PABPN1 (Bcl-2-like protein 2) in Canis lupus

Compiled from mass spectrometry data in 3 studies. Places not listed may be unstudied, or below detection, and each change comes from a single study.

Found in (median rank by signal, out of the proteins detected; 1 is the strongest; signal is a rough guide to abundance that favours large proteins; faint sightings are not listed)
  endothelial colony-forming cells | no. 2000 of 7200 (1 study)
  mammary tumor | no. 1200 of 2000 (1 study)

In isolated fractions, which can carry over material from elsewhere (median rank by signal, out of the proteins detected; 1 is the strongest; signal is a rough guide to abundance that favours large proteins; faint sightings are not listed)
  jejunum, mucus | no. 870 of 3500 (1 study)